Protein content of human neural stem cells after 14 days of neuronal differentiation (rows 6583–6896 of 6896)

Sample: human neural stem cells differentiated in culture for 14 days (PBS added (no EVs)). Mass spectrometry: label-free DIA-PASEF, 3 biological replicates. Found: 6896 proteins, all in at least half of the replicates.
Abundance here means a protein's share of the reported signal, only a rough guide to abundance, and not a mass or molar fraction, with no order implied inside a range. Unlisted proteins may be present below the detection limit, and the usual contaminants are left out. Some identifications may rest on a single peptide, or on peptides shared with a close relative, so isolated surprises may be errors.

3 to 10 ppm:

| gene name | name |
| --- | --- |
| ABCB8 | Mitochondrial potassium channel ATP-binding subunit |
| ABCC10 | ATP-binding cassette sub-family C member 10 |
| ACKR3 | Atypical chemokine receptor 3 |
| AGAP2 | Arf-GAP with GTPase, ANK repeat and PH domain-containing protein 2 |
| AGO3 | Protein argonaute-3 |
| AMOTL1 | Angiomotin-like protein 1 |
| ANXA4 | Annexin A4 |
| AP4S1 | AP-4 complex subunit sigma-1 |
| ARID4A | AT-rich interactive domain-containing protein 4A |
| ARL6 | ADP-ribosylation factor-like protein 6 |
| ARMCX2 | Armadillo repeat-containing X-linked protein 2 |
| ATAD2B | ATPase family AAA domain-containing protein 2B |
| ATF6 | Cyclic AMP-dependent transcription factor ATF-6 alpha |
| ATL3 | Atlastin-3 |
| ATP2B2 | Plasma membrane calcium-transporting ATPase 2 |
| ATXN7L2 | Ataxin-7-like protein 2 |
| BLTP3B | Bridge-like lipid transfer protein family member 3B |
| BUB1 | Mitotic checkpoint serine/threonine-protein kinase BUB1 |
| C16orf87 | UPF0547 protein C16orf87 |
| C1orf174 | UPF0688 protein C1orf174 |
| C1orf43 | Protein C1orf43 |
| C3orf38 | Uncharacterized protein C3orf38 |
| CAPG | Macrophage-capping protein |
| CASP2 | Caspase-2 |
| CCDC117 | Coiled-coil domain-containing protein 117 |
| CCDC86 | Coiled-coil domain-containing protein 86 |
| CCNB2 | G2/mitotic-specific cyclin-B2 |
| CDC20 | Cell division cycle protein 20 homolog |
| CDCA2 | Cell division cycle-associated protein 2 |
| CEP250 | Centrosome-associated protein CEP250 |
| CEP76 | Centrosomal protein of 76 kDa |
| CEP85 | Centrosomal protein of 85 kDa |
| CHCHD7 | Coiled-coil-helix-coiled-coil-helix domain-containing protein 7 |
| CHD6 | Chromodomain-helicase-DNA-binding protein 6 |
| CIAO2B | Cytosolic iron-sulfur assembly component 2B |
| CLASRP | CLK4-associating serine/arginine rich protein |
| CLN3 | Battenin |
| CNST | Consortin |
| COQ9 | Ubiquinone biosynthesis protein COQ9, mitochondrial |
| COX6A1 | Cytochrome c oxidase subunit 6A1, mitochondrial |
| CRIM1 | Cysteine-rich motor neuron 1 protein |
| CSTPP1 | Centriolar satellite-associated tubulin polyglutamylase complex regulator 1 |
| CTU1 | Cytoplasmic tRNA 2-thiolation protein 1 |
| DESI2 | Deubiquitinase DESI2 |
| DHRS13 | Dehydrogenase/reductase SDR family member 13 |
| DIPK1A | Divergent protein kinase domain 1A |
| DKK3 | Dickkopf-related protein 3 |
| DNAJC30 | DnaJ homolog subfamily C member 30, mitochondrial |
| DSCC1 | Sister chromatid cohesion protein DCC1 |
| DSP | Desmoplakin |
| DUSP4 | Dual specificity protein phosphatase 4 |
| ELOVL6 | Very long chain fatty acid elongase 6 |
| ESS2 | Splicing factor ESS-2 homolog |
| EYS | Protein eyes shut homolog |
| FAM89B | Leucine repeat adapter protein 25 |
| FPGS | Folylpolyglutamate synthase, mitochondrial |
| FRAS1 | Extracellular matrix organizing protein FRAS1 |
| FSIP1 | Fibrous sheath-interacting protein 1 |
| GALNT13 | Polypeptide N-acetylgalactosaminyltransferase 13 |
| GID4 | Glucose-induced degradation protein 4 homolog |
| GLTP | Glycolipid transfer protein |
| GOLT1B | Vesicle transport protein GOT1B |
| GREB1L | GREB1-like protein |
| GRID2 | Glutamate receptor ionotropic, delta-2 |
| GTF2H3 | General transcription factor IIH subunit 3 |
| H1-0 | Histone H1.0 |
| HELZ | Probable helicase with zinc finger domain |
| HMGN4 | High mobility group nucleosome-binding domain-containing protein 4 |
| HS6ST1 | Heparan-sulfate 6-O-sulfotransferase 1 |
| INPP5K | Inositol polyphosphate 5-phosphatase K |
| JADE1 | Protein Jade-1 |
| JADE3 | Protein Jade-3 |
| KATNBL1 | KATNB1-like protein 1 |
| KCMF1 | E3 ubiquitin-protein ligase KCMF1 |
| KDM6B | Lysine-specific demethylase 6B |
| KIAA1958 | Uncharacterized protein KIAA1958 |
| KMT2B | Histone-lysine N-methyltransferase 2B |
| LIN54 | Protein lin-54 homolog |
| LRATD2 | Protein LRATD2 |
| MAB21L1 | Putative nucleotidyltransferase MAB21L1 |
| MAFG | Transcription factor MafG |
| MAGI3 | Membrane-associated guanylate kinase, WW and PDZ domain-containing protein 3 |
| MAN2A1 | Alpha-mannosidase 2 |
| MAPK10 | Mitogen-activated protein kinase 10 |
| MAPK8IP1 | C-Jun-amino-terminal kinase-interacting protein 1 |
| MBD2 | Methyl-CpG-binding domain protein 2 |
| MBTPS1 | Membrane-bound transcription factor site-1 protease |
| MCUR1 | Mitochondrial calcium uniporter regulator 1 |
| MED9 | Mediator of RNA polymerase II transcription subunit 9 |
| METTL2B | tRNA N(3)-cytidine methyltransferase METTL2B |
| MIF4GD | MIF4G domain-containing protein |
| MINDY1 | Ubiquitin carboxyl-terminal hydrolase MINDY-1 |
| MOV10 | Helicase MOV-10 |
| MPV17L2 | Mpv17-like protein 2 |
| MRPL30 | Large ribosomal subunit protein uL30m |
| MYO16 | Unconventional myosin-XVI |
| NAA16 | N-alpha-acetyltransferase 16, NatA auxiliary subunit |
| NDRG1 | Protein NDRG1 |
| NEDD4 | E3 ubiquitin-protein ligase NEDD4 |
| NEURL4 | Neuralized-like protein 4 |
| NFKB1 | Nuclear factor NF-kappa-B p105 subunit |
| NFX1 | Transcriptional repressor NF-X1 |
| NSG1 | Neuronal vesicle trafficking-associated protein 1 |
| NSG2 | Neuronal vesicle trafficking-associated protein 2 |
| NUDT15 | Nucleotide triphosphate diphosphatase NUDT15 |
| ODF2 | Outer dense fiber protein 2 |
| OTUD5 | OTU domain-containing protein 5 |
| P2RX4 | P2X purinoceptor 4 |
| PASK | PAS domain-containing serine/threonine-protein kinase |
| PCLAF | PCNA-associated factor |
| PDE1C | Dual specificity calcium/calmodulin-dependent 3',5'-cyclic nucleotide phosphodiesterase 1C |
| PHF1 | PHD finger protein 1 |
| PHF8 | Histone lysine demethylase PHF8 |
| PIK3AP1 | Phosphoinositide 3-kinase adapter protein 1 |
| PIK3IP1 | Phosphoinositide-3-kinase-interacting protein 1 |
| PIMREG | Protein PIMREG |
| PLPPR2 | Phospholipid phosphatase-related protein type 2 |
| POLR3B | DNA-directed RNA polymerase III subunit RPC2 |
| POLR3E | DNA-directed RNA polymerase III subunit RPC5 |
| PPP1R14C | Protein phosphatase 1 regulatory subunit 14C |
| PPP1R1A | Protein phosphatase 1 regulatory subunit 1A |
| PPP1R37 | Protein phosphatase 1 regulatory subunit 37 |
| PPP2R3A | Serine/threonine-protein phosphatase 2A regulatory subunit B'' subunit alpha |
| PSMC3IP | Homologous-pairing protein 2 homolog |
| PTAR1 | Protein prenyltransferase alpha subunit repeat-containing protein 1 |
| PTOV1 | Prostate tumor-overexpressed gene 1 protein |
| PTS | 6-pyruvoyl tetrahydrobiopterin synthase |
| RAB32 | Ras-related protein Rab-32 |
| RBL2 | Retinoblastoma-like protein 2 |
| RGL2 | Ral guanine nucleotide dissociation stimulator-like 2 |
| RLIM | E3 ubiquitin-protein ligase RLIM |
| RNF34 | E3 ubiquitin-protein ligase RNF34 |
| S100A9 | Protein S100-A9 |
| SARDH | Sarcosine dehydrogenase, mitochondrial |
| SENP2 | Sentrin-specific protease 2 |
| SENP5 | Sentrin-specific protease 5 |
| SENP8 | Sentrin-specific protease 8 |
| SETX | Probable helicase senataxin |
| SLC29A1 | Equilibrative nucleoside transporter 1 |
| SLC36A1 | Proton-coupled amino acid transporter 1 |
| SLC43A2 | Large neutral amino acids transporter small subunit 4 |
| SLC7A6OS | Probable RNA polymerase II nuclear localization protein SLC7A6OS |
| SMYD2 | N-lysine methyltransferase SMYD2 |
| SNCAIP | Synphilin-1 |
| SPIN2A/SPIN2B | Spindlin-2A |
| SPOCK1 | Testican-1 |
| SSX2IP | Afadin- and alpha-actinin-binding protein |
| STARD3 | StAR-related lipid transfer protein 3 |
| STK33 | Serine/threonine-protein kinase 33 |
| TBL1X | F-box-like/WD repeat-containing protein TBL1X |
| TCEA2 | Transcription elongation factor A protein 2 |
| TIPIN | TIMELESS-interacting protein |
| TMUB2 | Transmembrane and ubiquitin-like domain-containing protein 2 |
| TPST1 | Protein-tyrosine sulfotransferase 1 |
| TRIM44 | Tripartite motif-containing protein 44 |
| TRPT1 | tRNA 2'-phosphotransferase 1 |
| TSHZ3 | Teashirt homolog 3 |
| TSPAN31 | Tetraspanin-31 |
| TYW5 | tRNA wybutosine-synthesizing protein 5 |
| UBXN2B | UBX domain-containing protein 2B |
| UEVLD | Ubiquitin-conjugating enzyme E2 variant 3 |
| UQCR11 | Cytochrome b-c1 complex subunit 10 |
| USP33 | Ubiquitin carboxyl-terminal hydrolase 33 |
| USP4 | Ubiquitin carboxyl-terminal hydrolase 4 |
| VCAN | Versican core protein |
| WASF3 | Actin-binding protein WASF3 |
| WFIKKN1 | WAP, Kazal, immunoglobulin, Kunitz and NTR domain-containing protein 1 |
| YIPF1 | Protein YIPF1 |
| ZBTB2 | Zinc finger and BTB domain-containing protein 2 |
| ZER1 | Protein zer-1 homolog |
| ZMAT4 | Zinc finger matrin-type protein 4 |
| ZNF250 | Zinc finger protein 250 |
| ZNF260 | Zinc finger protein 260 |
| ZNF268 | Zinc finger protein 268 |
| ZNF622 | Cytoplasmic 60S subunit biogenesis factor ZNF622 |
| ZNF639 | Zinc finger protein 639 |
| ZNF646 | Zinc finger protein 646 |
| ZNF683 | Tissue-resident T-cell transcription regulator protein ZNF683 |
| ZNF711 | Zinc finger protein 711 |
| ZNF771 | Zinc finger protein 771 |
| ZNF865 | Zinc finger protein 865 |
| ZNG1B/ZNG1A | Zinc-regulated GTPase metalloprotein activator 1B |
| ZSWIM8 | Zinc finger SWIM domain-containing protein 8 |

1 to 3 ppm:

| gene | description |
| --- | --- |
| ADAMTS12 | A disintegrin and metalloproteinase with thrombospondin motifs 12 |
| ADNP2 | Activity-dependent neuroprotector homeobox protein 2 |
| AKAP5 | A-kinase anchor protein 5 |
| ALAS1 | 5-aminolevulinate synthase, non-specific, mitochondrial |
| ALKBH1 | Nucleic acid dioxygenase ALKBH1 |
| ALKBH7 | Alpha-ketoglutarate-dependent dioxygenase alkB homolog 7, mitochondrial |
| ANAPC11 | Anaphase-promoting complex subunit 11 |
| ANLN | Anillin |
| ARHGEF6 | Rho guanine nucleotide exchange factor 6 |
| ARK2N | Protein ARK2N |
| ARMCX4 | Armadillo repeat-containing X-linked protein 4 |
| ASB3 | Ankyrin repeat and SOCS box protein 3 |
| ASPHD2 | Aspartate beta-hydroxylase domain-containing protein 2 |
| BLOC1S4 | Biogenesis of lysosome-related organelles complex 1 subunit 4 |
| BTBD10 | BTB/POZ domain-containing protein 10 |
| C19orf25 | UPF0449 protein C19orf25 |
| C1QL1 | C1q-related factor |
| CCDC186 | Coiled-coil domain-containing protein 186 |
| CENATAC | Centrosomal AT-AC splicing factor |
| CHST3 | Carbohydrate sulfotransferase 3 |
| COL12A1 | Collagen alpha-1(XII) chain |
| CPNE4 | Copine-4 |
| CRYBG3 | Very large A-kinase anchor protein |
| CYP27C1 | Cytochrome P450 27C1 |
| DENND1A | DENN domain-containing protein 1A |
| DNAL4 | Dynein axonemal light chain 4 |
| DOLPP1 | Dolichyldiphosphatase 1 |
| DTNA | Dystrobrevin alpha |
| ECD | Protein ecdysoneless homolog |
| ESRRB | Steroid hormone receptor ERR2 |
| FAHD2B | Oxaloacetate tautomerase FAHD2B, mitochondrial |
| FAM210B | Protein FAM210B, mitochondrial |
| FCHSD2 | F-BAR and double SH3 domains protein 2 |
| FHOD3 | FH1/FH2 domain-containing protein 3 |
| FIGNL1 | Fidgetin-like protein 1 |
| FRRS1L | DOMON domain-containing protein FRRS1L |
| GPR180 | Integral membrane protein GPR180 |
| GRIK2 | Glutamate receptor ionotropic, kainate 2 |
| HSF2 | Heat shock factor protein 2 |
| ING5 | Inhibitor of growth protein 5 |
| JMJD7 | Bifunctional peptidase and (3S)-lysyl hydroxylase JMJD7 |
| KAT6A | Histone acetyltransferase KAT6A |
| KCTD9 | BTB/POZ domain-containing protein KCTD9 |
| KIF14 | Kinesin-like protein KIF14 |
| KLHL20 | Kelch-like protein 20 |
| KMT2E | Inactive histone-lysine N-methyltransferase 2E |
| KTI12 | Protein KTI12 homolog |
| LCORL | Ligand-dependent nuclear receptor corepressor-like protein |
| LEPROT | Leptin receptor gene-related protein |
| LOXL2 | Lysyl oxidase homolog 2 |
| LPL | Lipoprotein lipase |
| MAP7D3 | MAP7 domain-containing protein 3 |
| MED11 | Mediator of RNA polymerase II transcription subunit 11 |
| METTL17 | Ribosome assembly protein METTL17, mitochondrial |
| MINK1 | Misshapen-like kinase 1 |
| MLLT10 | Protein AF-10 |
| MND1 | Meiotic nuclear division protein 1 homolog |
| MSRB3 | Methionine-R-sulfoxide reductase B3 |
| MTUS1 | Microtubule-associated tumor suppressor 1 |
| NOMO3/NOMO2 | BOS complex subunit NOMO3 |
| NOP16 | Nucleolar protein 16 |
| NRGN | Neurogranin |
| NYAP1 | Neuronal tyrosine-phosphorylated phosphoinositide-3-kinase adapter 1 |
| OIP5 | Protein Mis18-beta |
| PCGF6 | Polycomb group RING finger protein 6 |
| PEX3 | Peroxisomal biogenesis factor 3 |
| PHLDA3 | Pleckstrin homology-like domain family A member 3 |
| PKIA | cAMP-dependent protein kinase inhibitor alpha |
| PLA2G12A | Group XIIA secretory phospholipase A2 |
| PLEKHG1 | Pleckstrin homology domain-containing family G member 1 |
| PLEKHG4B | Pleckstrin homology domain-containing family G member 4B |
| POLR1H | DNA-directed RNA polymerase I subunit RPA12 |
| PPM1H | Protein phosphatase 1H |
| PPP1R12B | Protein phosphatase 1 regulatory subunit 12B |
| PRKAB2 | 5'-AMP-activated protein kinase subunit beta-2 |
| PRODH | Proline dehydrogenase 1, mitochondrial |
| PSTPIP2 | Proline-serine-threonine phosphatase-interacting protein 2 |
| PWWP2A | PWWP domain-containing protein 2A |
| PYGO2 | Pygopus homolog 2 |
| RFX5 | DNA-binding protein RFX5 |
| RFXAP | Regulatory factor X-associated protein |
| RIOK2 | Serine/threonine-protein kinase RIO2 |
| RMI1 | RecQ-mediated genome instability protein 1 |
| RPF2 | Ribosome production factor 2 homolog |
| SAMD8 | Sphingomyelin synthase-related protein 1 |
| SAMTOR | S-adenosylmethionine sensor upstream of mTORC1 |
| SDCCAG8 | Serologically defined colon cancer antigen 8 |
| SLC25A14 | Brain mitochondrial carrier protein 1 |
| SLC25A32 | Solute carrier family 25 member 32 |
| SLC29A2 | Equilibrative nucleoside transporter 2 |
| SLC41A3 | Solute carrier family 41 member 3 |
| SLC6A11 | Sodium- and chloride-dependent GABA transporter 3 |
| SLC9A1 | Sodium/hydrogen exchanger 1 |
| SMIM13 | Small integral membrane protein 13 |
| SOX21 | Transcription factor SOX-21 |
| SPOCK3 | Testican-3 |
| STARD4 | StAR-related lipid transfer protein 4 |
| SUMF1 | Formylglycine-generating enzyme |
| TBC1D19 | TBC1 domain family member 19 |
| TCF4 | Transcription factor 4 |
| TFDP1 | Transcription factor Dp-1 |
| TMEM38B | Trimeric intracellular cation channel type B |
| TOP3A | DNA topoisomerase 3-alpha |
| TPGS2 | Tubulin polyglutamylase complex subunit 2 |
| TRIM56 | E3 ubiquitin-protein ligase TRIM56 |
| TUFT1 | Tuftelin |
| TWSG1 | Twisted gastrulation protein homolog 1 |
| TYSND1 | Peroxisomal leader peptide-processing protease |
| UBE2J2 | Ubiquitin-conjugating enzyme E2 J2 |
| USP1 | Ubiquitin carboxyl-terminal hydrolase 1 |
| USP42 | Ubiquitin carboxyl-terminal hydrolase 42 |
| WDFY2 | WD repeat and FYVE domain-containing protein 2 |
| WNT5A/WNT5B | Protein Wnt-5a |
| XKR7 | XK-related protein 7 |
| ZBED4 | Zinc finger BED domain-containing protein 4 |
| ZFC3H1 | Zinc finger C3H1 domain-containing protein |
| ZFYVE9 | Zinc finger FYVE domain-containing protein 9 |
| ZNF106 | Zinc finger protein 106 |
| ZNF175 | Zinc finger protein 175 |
| ZNF217 | Zinc finger protein 217 |
| ZNF664 | Zinc finger protein 664 |
| ZNF691 | Zinc finger protein 691 |
| ZNF773 | Zinc finger protein 773 |

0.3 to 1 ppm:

| gene name | protein |
| --- | --- |
| ARV1 | Protein ARV1 |
| CEP192 | Centrosomal protein of 192 kDa |
| DOP1B | Protein DOP1B |
| PDSS2 | All trans-polyprenyl-diphosphate synthase PDSS2 |
| TFAP4 | Transcription factor AP-4 |
| ZNF503 | Zinc finger protein 503 |
| ZSCAN25 | Zinc finger and SCAN domain-containing protein 25 |

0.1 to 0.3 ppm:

| gene | protein name |
| --- | --- |
| MED31 | Mediator of RNA polymerase II transcription subunit 31 |